== Mus musculus Malonyl-CoA-acyl carrier protein transacylase, mitochondrial (Mcat) ==

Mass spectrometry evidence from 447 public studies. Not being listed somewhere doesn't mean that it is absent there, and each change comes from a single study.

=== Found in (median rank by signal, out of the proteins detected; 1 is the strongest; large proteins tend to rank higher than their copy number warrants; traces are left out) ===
* γδT17 cells — no. 430 of 6100 (1 study)
* Paneth cells — no. 870 of 4600 (1 study)
* cardiomyocytes — no. 1100 of 5800 (2 studies, 900 to 1300)
* Paneth cells (Mus musculus with Salmonella enterica) — no. 1000 of 4600 (1 study)
* hepatocytes — no. 1500 of 6600 (3 studies, 950 to 3100)
* kidney tubules — no. 1500 of 6100 (2 studies, 1400 to 1600)
* left ventricle — no. 1400 of 4800 (5 studies, 580 to 1800)
* right ventricle — no. 1500 of 4900 (3 studies, 1000 to 1600)
* round spermatids — no. 1700 of 6100 (2 studies, 1500 to 1900)
* brown adipose tissue — no. 1500 of 4600 (9 studies, middle half 980 to 1600)
* Neuro-2a cells — no. 1900 of 6900 (3 studies, 1600 to 2100)
* skeletal muscle fibers — no. 1000 of 1800 (1 study)
* heart — no. 1500 of 3900 (27 studies, middle half 1300 to 1800)
* Y1 cells — no. 1500 of 3400 (1 study)
* KP-1 cells — no. 1500 of 3600 (1 study)
* C2C12 myotubes — no. 1800 of 5300 (2 studies, 1400 to 2300)
* C2C12 cells — no. 2200 of 7200 (1 study)
* left atrium — no. 1900 of 5300 (2 studies, 1700 to 2100)
* primary neurons — no. 2500 of 9200 (1 study)
* muscle-tendon junction — no. 1500 of 3400 (1 study)
* heart infarct border zone — no. 1400 of 2900 (1 study)
* CGR8 cells — no. 2100 of 6000 (1 study)
* iKras PDAC cells — no. 2000 of 5100 (1 study)
* adipose tissue — no. 2300 of 6500 (1 study)
* small intestine epithelium — no. 2000 of 4900 (1 study)
* calvarial osteoblasts — no. 2000 of 4800 (1 study)
* pancreatic islets — no. 2500 of 7200 (4 studies, 1700 to 3100)
* ML-1 cells — no. 2500 of 7000 (1 study)
* fibroblasts — no. 2400 of 6400 (2 studies, 2000 to 2800)
* right atrium — no. 2200 of 5500 (2 studies, 2000 to 2400)
* liver — no. 2200 of 5200 (68 studies, middle half 1900 to 2600)
* kidney — no. 2300 of 5700 (17 studies, middle half 1800 to 2600)
* hepatoma cells — no. 2800 of 8600 (1 study)
* testis — no. 2300 of 5500 (8 studies, middle half 1800 to 3200)
* heart left ventricle — no. 2100 of 4600 (4 studies, 840 to 2800)
* soleus muscle — no. 2200 of 4900 (4 studies, 1800 to 2400)
* kidney medullary cells — no. 2100 of 4200 (1 study)
* colon epithelial cells — no. 2600 of 6800 (3 studies, 2000 to 2900)
* primary myoblasts — no. 2000 of 4100 (1 study)
* colon epithelium (Mus musculus with Citrobacter rodentium) — no. 2500 of 6300 (1 study)
* hypothalamus — no. 2600 of 6700 (4 studies, 2300 to 3900)
* subcutaneous adipose tissue — no. 2500 of 6200 (2 studies, 1200 to 3900)
* J774A.1 cells — no. 2500 of 5900 (1 study)
* gonadal white adipocytes — no. 2900 of 7600 (1 study)
* blood progenitor cells — no. 3000 of 8300 (1 study)
* E0771 cells — no. 2600 of 6000 (1 study)
* KPK cells — no. 2000 of 3700 (1 study)
* cancer-associated fibroblasts — no. 2500 of 5500 (1 study)
* late 2-cell embryo — no. 2400 of 5200 (2 studies, 2300 to 2500)
* blastocyst — no. 2400 of 5100 (2 studies, 2200 to 2500)
* full-grown oocytes — no. 2000 of 3400 (1 study)
* intestinal epithelial cells — no. 2900 of 7300 (1 study)
* spinal cord stem cell cultures — no. 3000 of 7700 (1 study)
* diaphragm — no. 2700 of 6100 (1 study)
* gastrocnemius muscle — no. 2100 of 3800 (4 studies, 1100 to 3000)
* MIN6 cells — no. 2600 of 5600 (2 studies, 1700 to 3400)
* immortalized bone marrow-derived macrophages — no. 2600 of 5700 (2 studies, 2300 to 2900)
* AML12 cells — no. 2600 of 5800 (2 studies, 1500 to 3700)
* LLC cells — no. 2500 of 5500 (1 study)
* reprogrammed hepatocytes — no. 2100 of 3800 (1 study)
* proximal colon — no. 2700 of 5900 (1 study)
* sperm — no. 2300 of 4600 (2 studies, 1700 to 3000)
* quadriceps muscle — no. 2300 of 4200 (2 studies, 1200 to 3300)
* visceral adipose tissue — no. 2800 of 6300 (2 studies, 1400 to 4200)
* pancreatic cancer cells — no. 2900 of 7100 (1 study)
* cerebellum — no. 2900 of 6900 (3 studies, 1400 to 3900)
* RAW264.7 cells — no. 2800 of 6200 (1 study)
* MII oocytes — no. 2600 of 5200 (2 studies, 2500 to 2600)
* primary hepatocytes — no. 2500 of 4900 (2 studies)
* hippocampal neurons — no. 3100 of 7300 (2 studies, 2700 to 3400)
* dentate gyrus — no. 2500 of 4700 (1 study)
* late 1-cell embryo — no. 2600 of 5200 (2 studies)
* pre-B cells — no. 2000 of 3100 (1 study)
* cortical neurons (Mus musculus with West Nile virus) — no. 2500 of 4800 (1 study)
* spermatogonia — no. 2800 of 5900 (2 studies)
* glomerulus — no. 2900 of 6200 (4 studies, 2400 to 4000)
* somites — no. 3200 of 7500 (1 study)
* spermatocytes — no. 3100 of 7000 (1 study)
* oocytes — no. 2200 of 3700 (3 studies, 1300 to 2400)
* skeletal muscle — no. 2400 of 4200 (6 studies, 1300 to 3300)
* B16-F10 cells — no. 3200 of 7400 (1 study)
* tibialis anterior muscle — no. 2000 of 3000 (1 study)
* distal colon — no. 2900 of 6000 (1 study)
* naive CD4+ T cells — no. 2400 of 4200 (2 studies, 1800 to 3000)
* pancreatic epithelial cells — no. 2700 of 5400 (1 study)
* spinal cord macrophages — no. 3400 of 8400 (1 study)
* hippocampus — no. 2600 of 5000 (23 studies, middle half 2200 to 3200)
* intestinal crypts — no. 2400 of 4100 (1 study)
* kidney glomerulus — no. 3500 of 8800 (1 study)
* lung adenocarcinoma cells — no. 2800 of 5500 (1 study)
* muscle — no. 2200 of 3500 (2 studies, 2200 to 2300)
* cortical neurons — no. 2900 of 5800 (6 studies, 2400 to 4100)
* small cell lung cancer cells — no. 2900 of 5700 (1 study)
* midbrain — no. 2700 of 5100 (1 study)
* tendon — no. 2300 of 3600 (1 study)
* cardiac outflow tract — no. 3000 of 6200 (1 study)
* gastric epithelial cells — no. 2500 of 4400 (1 study)
* anterior presomitic mesoderm — no. 3300 of 7500 (1 study)
* brain — no. 2900 of 6000 (21 studies, middle half 2800 to 3600)
* thalamus — no. 3600 of 8800 (1 study)
* immortalized macrophages — no. 2700 of 4900 (1 study)
* embryonic fibroblasts — no. 3100 of 6500 (17 studies, middle half 2900 to 4000)
* frontal cortex — no. 2500 of 4200 (1 study)
* astrocytes — no. 3200 of 6800 (2 studies, 2000 to 4400)
* cerebral cortex — no. 3200 of 6700 (8 studies, middle half 2400 to 3600)
* BMA3.1A7 cells — no. 2900 of 5500 (1 study)
* IMG microglial cells — no. 3500 of 7700 (2 studies, 3100 to 3900)
* gastruloids — no. 2800 of 5000 (1 study)
* bEnd.3 cells — no. 2900 of 5300 (2 studies, 2700 to 3100)
* marginal zone B cells — no. 2800 of 4900 (1 study)
* splenic marginal zone B cells — no. 2800 of 4900 (1 study)
* posterior presomitic mesoderm — no. 3500 of 7400 (1 study)
* embryonic stem cells — no. 2900 of 5300 (16 studies, middle half 2500 to 3100)
* retina — no. 3300 of 6700 (4 studies, 2000 to 4100)
* mIMCD-3 cells — no. 2900 of 5100 (2 studies, 2000 to 3700)
* intestinal organoids — no. 3000 of 5300 (2 studies, 2300 to 3600)
* striatum — no. 3000 of 5400 (6 studies, 2100 to 3900)
* B16 cells — no. 3100 of 5600 (1 study)
* activated B cells — no. 3600 of 7800 (2 studies, 3300 to 3900)
* MEF cells — no. 2900 of 5100 (1 study)
* retinal progenitor cells — no. 2900 of 4700 (1 study)
* Hepa 1-6 cells — no. 3200 of 6100 (2 studies, 2200 to 4300)
* spleen B cells — no. 3200 of 5900 (2 studies, 3000 to 3400)
* pancreatic cancer organoids — no. 3000 of 5100 (1 study)
* brain endothelial cells — no. 3100 of 5500 (3 studies, 2600 to 4600)
* microglia — no. 3300 of 6100 (8 studies, middle half 2700 to 3500)
* spinal cord neural stem cells — no. 3100 of 5400 (1 study)
* B cells — no. 3500 of 6800 (2 studies, 2900 to 4000)
* submandibular gland — no. 2600 of 3900 (1 study)
* epididymal white adipose tissue — no. 3300 of 6200 (3 studies, 2000 to 3600)
* cultured microglia — no. 3600 of 7000 (1 study)
* bone marrow pro/pre-B cells — no. 2700 of 4200 (1 study)
* splenic red pulp macrophages — no. 3400 of 6400 (1 study)
* hematopoietic progenitor cells — no. 3500 of 6600 (1 study)
* activated CD4+ T cells — no. 2900 of 4600 (2 studies, 2900 to 3000)
* CD8+ T cells — no. 3600 of 6900 (8 studies, middle half 3200 to 4000)
* stomach — no. 3900 of 8000 (2 studies)
* NIH-3T3 cells — no. 3200 of 5300 (6 studies, 2400 to 4600)
* prefrontal cortex — no. 3500 of 6300 (2 studies, 3300 to 3700)
* Th17 cells — no. 3400 of 6000 (1 study)
* peritoneal macrophages — no. 3600 of 6800 (1 study)
* lymph node T cells — no. 3700 of 7000 (1 study)
* CD4+ T cells — no. 3700 of 7100 (6 studies, 2700 to 4100)
* colon — no. 4200 of 8800 (3 studies, 2000 to 5000)
* lung fibroblasts — no. 3800 of 7100 (1 study)
* bone marrow-derived macrophages — no. 3200 of 5100 (3 studies, 2500 to 4000)
* LM3 cells — no. 3400 of 5800 (1 study)
* cultured hippocampal neurons — no. 3000 of 4400 (1 study)
* corpus callosum — no. 3200 of 5100 (2 studies, 3100 to 3300)
* ovary — no. 3700 of 6900 (2 studies, 3700 to 3800)
* jejunum — no. 3900 of 7600 (2 studies, 3000 to 4900)
* Ba/F3 cells — no. 3300 of 5300 (2 studies, 2900 to 3700)
* nucleus accumbens — no. 3300 of 5400 (1 study)
* BV-2 cells — no. 3600 of 6200 (3 studies, 2400 to 3800)
* muscle stem cells — no. 3500 of 5900 (2 studies, 3000 to 4000)
* pancreas — no. 4000 of 7400 (2 studies)
* subcutaneous white adipose tissue — no. 3800 of 6900 (2 studies, 3700 to 4000)
* mini-oocytes — no. 3600 of 6000 (1 study)
* dorsal root ganglion — no. 4100 of 7900 (3 studies, 3500 to 4900)
* ileum — no. 3700 of 6100 (1 study)
* neural retina — no. 3800 of 6200 (2 studies, 3500 to 4000)
* embryo head — no. 4100 of 7400 (1 study)
* Th2 cells — no. 4000 of 7200 (2 studies, 3800 to 4300)
* T cells — no. 3900 of 6800 (2 studies, 3300 to 4500)
* aorta — no. 3300 of 4800 (1 study)
* pericytes — no. 3400 of 5000 (1 study)
* head — no. 3700 of 5800 (1 study)
* preosteoclasts — no. 3800 of 5600 (1 study)
* thoracic aorta — no. 4500 of 7900 (1 study)
* AML cells — no. 3800 of 5600 (1 study)
* spleen — no. 4700 of 8200 (6 studies, 3700 to 4900)
* forebrain — no. 4500 of 7600 (1 study)
* small intestine — no. 4300 of 6900 (1 study)
* lung — no. 4700 of 7900 (7 studies, 1600 to 5700)
* MutuDC cells — no. 4300 of 6400 (1 study)
* cytotoxic T cells — no. 4400 of 6800 (2 studies, 4200 to 4600)
* thymus — no. 4800 of 7900 (2 studies, 4300 to 5300)
* gonadal adipose tissue — no. 4400 of 6400 (1 study)
* pluripotent stem cells — no. 4700 of 7000 (1 study)
* intestine — no. 5200 of 8000 (1 study)

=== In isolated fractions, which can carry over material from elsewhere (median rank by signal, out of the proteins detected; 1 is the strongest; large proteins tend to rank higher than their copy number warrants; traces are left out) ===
* heart, mitochondria — no. 430 of 2400 (2 studies, 400 to 470)
* brown adipose tissue, mitochondria — no. 660 of 2900 (2 studies, 380 to 930)
* liver, nuclear extract — no. 1500 of 6500 (1 study)
* kidney, nuclear extract — no. 1700 of 7200 (1 study)
* hippocampus, synaptosomes — no. 1800 of 8100 (1 study)
* heart, membranes — no. 1400 of 4900 (1 study)
* cerebral cortex, synaptosomes — no. 2100 of 8100 (1 study)
* bone marrow, membranes — no. 2200 of 8900 (1 study)

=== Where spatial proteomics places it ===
* mitochondrion — cortical neurons, primary neurons, liver, E14TG2a cells

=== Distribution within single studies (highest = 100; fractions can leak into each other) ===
* left ventricle 100, right ventricle 81, left atrium 54, right atrium 40
* kidney 100, lung 38, spleen 12, thymus 11
* dorsal spinal cord 100, dorsal root ganglion 41, paw skin 32, sciatic nerve 27
* fractions of neural stem cells: nucleus 100, whole 46, cytosol 30
* fractions of 4T1 cells: motile vesicles 100, blebbisomes 63, 2800 g pellet 36, large extracellular vesicles 11, down to small extracellular vesicles 3

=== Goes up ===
* wild-type C. rodentium-attached cells (6 dpi) vs uninfected, in EpCAM+ colonic epithelial cells sorted from distal colon of C57BL/6 mice: 1.4x (n=3)
* CRM12 C. rodentium-attached cells (6 dpi) vs uninfected, in EpCAM+ colonic epithelial cells sorted from distal colon of C57BL/6 mice: 1.3x (n=3)
* CYLD-deficient vs wild-type, day 3 of reprogramming, in mouse embryonic fibroblasts and early iPSC colonies during reprogramming with Yamanaka factors: 1.5x (n=3)
* CYLD-deficient vs wild-type, day 4 of reprogramming, in mouse embryonic fibroblasts and early iPSC colonies during reprogramming with Yamanaka factors: 1.7x (n=3)
* Clpp knockout plus Lonp1 knockdown vs control, in immortalized mouse embryonic fibroblasts: quantified only in CLPP KO + LONP1 KD (n=3)
* epiblast-like stem cells (72 h) vs 2iL ground state, in mouse E14Tg2a embryonic stem cells: 1.6x (n=3)
* 2iL to serum/LIF for 3 days vs 2iL, in mouse E14Tg2a embryonic stem cells: 1.5x (n=3)
* 2iL to serum/LIF for 7 days vs 2iL, in mouse E14Tg2a embryonic stem cells: 1.8x (n=3)
* Ssbp1 knockout vs control, in ultrapure mitochondria isolated from hearts of 17-week-old mice: 1.6x (n=5)
* Mterf4 knockout vs control, in Percoll-purified mitochondria from hearts of mice: 1.5x (n=4)
* LPS (6 h) vs untreated, in immortalized mouse macrophages (wild type): 1.5x (n=3)
* NPLC0393 vs no NPLC0393, both with CCl4, in liver of male C57BL/6 mice: 1.3x (n=3)
* IMT vs vehicle, both on a high-fat diet, in liver tissue of adult male C57BL/6N mice on a high-fat diet: 1.5x (n=3)
* liver-specific Lonp1 knockout vs wild type, in liver of mice: 1.9x (n=3)
* IL-4 and IL-33 vs untreated, in cultured primary mouse mast cells: 1.9x (n=4)
* IgE, IL-4 and IL-33 vs untreated, in cultured primary mouse mast cells: 1.7x (n=4)
* 24 h 2D culture of primary hepatocytes vs whole liver, in primary hepatocytes isolated from liver of adult male C57BL/6NTac mice and 2D-cultured vs liver of adult male C57BL/6NTac mice: 4x (n=8)
* cold (5 °C) vs thermoneutral (30 °C), 3 weeks, in subcutaneous white adipose tissue of male C57BL/6J mice: 2.4x (n=5)
* 5% protein vs 20% protein diet, both high-carbohydrate, wild type, in white adipose tissue of mice: 1.9x (n=4)

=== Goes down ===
* Lactobacillus reuteri lysate vs untreated, day 8 of differentiation, in 3T3-L1 adipocytes differentiated in culture: 1.9x (n=4)
* activated vs naive, in primary B cells from mouse lymph nodes: 2.2x (n=3)
* LPS and IL-4 (24 h) vs naive, in CD19+ B cells sorted from lymph nodes of adult C57BL/6 mice: 1.7x (n=3)
* anti-CD40 (40 h) vs naive, in B cells purified from lymph nodes of adult C57BL/6 mice: 1.9x (n=3)
* anti-CD40 + IL-4 (40 h) vs naive, in B cells purified from lymph nodes of adult C57BL/6 mice: 1.7x (n=3)
* anti-IgM (40 h) vs naive, in B cells purified from lymph nodes of adult C57BL/6 mice: 2.3x (n=3)
* anti-IgM + anti-CD40 (40 h) vs naive, in B cells purified from lymph nodes of adult C57BL/6 mice: 1.8x (n=3); this study has 2 more such comparisons
* Compound 27 Elovl1 inhibitor (7 days) vs vehicle, in membrane fraction of bone marrow cells from INR leukemic mice co-cultured with bone marrow endothelial cells: 1.7x (n=3)
* high-fat diet vs normal chow diet, in interscapular brown adipose tissue of mice: 1.4x (n=4)
* Usp30 knockout vs wild type, both restimulated with anti-CD3 for 4.5 h, in in vitro activated cytotoxic T lymphocytes from mouse, maintained in IL-2: 4x (n=4)
* Usp30 knockout vs wild type, both restimulated with anti-CD3 for 4.5 h plus cycloheximide, in in vitro activated cytotoxic T lymphocytes from mouse, maintained in IL-2: 12x (n=4)
* cycloheximide vs none, during 4.5 h anti-CD3 restimulation, Usp30 knockout, in in vitro activated cytotoxic T lymphocytes from mouse, maintained in IL-2: 3x (n=4)
* 48 h vs 0 h, in mouse embryonic stem cell-derived gastruloids: 2x (n=3)
* 72 h vs 0 h, in mouse embryonic stem cell-derived gastruloids: 2x (n=3)
* 96 h vs 0 h, in mouse embryonic stem cell-derived gastruloids: 2.1x (n=3)
* 120 h vs 0 h, in mouse embryonic stem cell-derived gastruloids: 2x (n=3)
* AAV wild-type Rbm20 vs PBS, in wild-type mice, in hearts of mice: 1.5x (n=4)
* day 4 neutrophils vs day 0 progenitors, control cells, in neutrophils differentiated from mouse Hoxb8 cells for 4 days vs mouse Hoxb8 cell-derived progenitors, before differentiation: 1.5x (n=3)
* high-fat diet-induced obesity vs chow-fed control, in inguinal white adipose tissue of adult male C57BL/6J mice: quantified only in chow control (n=5)
* unilateral ureteral obstruction vs sham operation, in kidney of adult mice: quantified only in Sham (n=5)
* high-fat diet, L-NAME and chronic hypoxia vs standard chow diet, in left ventricle of adult mice: 1.7x (n=5)
* postnatal day 5 vs day 2, in oocytes isolated from mouse ovaries: 1.7x (n=6)
* Pkp2 conditional knockout vs control, in right ventricle of mice: 1.3x (n=5)
* high-fat diet, L-NAME and chronic hypoxia vs standard chow diet, in right ventricle of adult mice: 2x (n=4)

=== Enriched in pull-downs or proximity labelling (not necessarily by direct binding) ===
* FUS pull-down vs control pull-down, in affinity pull-downs from cultured mouse cells: 5.6x (n=4)
* altSFPQ pull-down vs empty vector, in co-immunoprecipitations from mouse N2A cells expressing HA-tagged human SFPQ variants or empty vector: 2.6x (n=4)
* NLS-truncated SFPQ pull-down vs empty vector, in co-immunoprecipitations from mouse N2A cells expressing HA-tagged human SFPQ variants or empty vector: 2.1x (n=4)

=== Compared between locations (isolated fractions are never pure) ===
* MoVes vs small EVs, in extracellular vesicles from mouse 4T1 breast cancer cells: 37x higher (n=3)
* MoVes vs large EVs, in extracellular vesicles from mouse 4T1 breast cancer cells: 7.6x higher (n=3)
* isolated brain endothelial cells vs full brain tissue, in Mus musculus: 1.5x lower (n=4)
* cerebellum vs hippocampus, males, in Mus musculus synaptic membranes: 1.8x lower (n=4)
* cTECs vs mTECs, in Mus musculus: 1.3x lower (n=3)
* dorsal spinal cord vs dorsal root ganglia, in Mus musculus: 2.4x higher (n=6)
* kidney vs brain, in Mus musculus: 1.7x higher (n=2)
* left atrium vs left ventricle, in heart tissue of mice: 1.8x lower (n=3)
* liver vs brain, in Mus musculus: 1.6x higher (n=2)
* lung vs kidney, in Mus musculus: 2.9x lower (n=3)
* lung vs liver, ZT7, in Mus musculus nuclear extract: 2.7x lower (n=3)
* lung vs liver, ZT10, in Mus musculus nuclear extract: 4x lower (n=3)
* nucleus vs whole cell input, in mouse neural stem cells: 2.1x higher (n=4)
* nucleus vs cytosol, in mouse neural stem cells: 2.9x higher (n=4)
* right atrium vs right ventricle, in heart tissue of mice: 2x lower (n=3)
* tendon vs central muscle, in soleus muscle of mice, dissected into parts: 2.1x lower (n=4)

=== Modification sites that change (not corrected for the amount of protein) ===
* S40 phosphorylation (Q8R3F5): chronic insulin vs untreated, both insulin-stimulated, in mouse 3T3-L1 adipocytes differentiated in culture: 1.7x lower (n=4)
* S40 phosphorylation (Q8R3F5): antimycin A vs untreated, both insulin-stimulated, in mouse 3T3-L1 adipocytes differentiated in culture: 1.6x lower (n=4)
* S41 phosphorylation (Q8R3F5): dexamethasone vs untreated, both insulin-stimulated, in mouse 3T3-L1 adipocytes differentiated in culture: 5x higher (n=4)
* S41 phosphorylation (Q8R3F5): dexamethasone vs untreated, both unstimulated, in mouse 3T3-L1 adipocytes differentiated in culture: 3.6x higher (n=4)
* S41 phosphorylation (Q8R3F5): antimycin A vs untreated, both unstimulated, in mouse 3T3-L1 adipocytes differentiated in culture: 1.6x lower (n=4)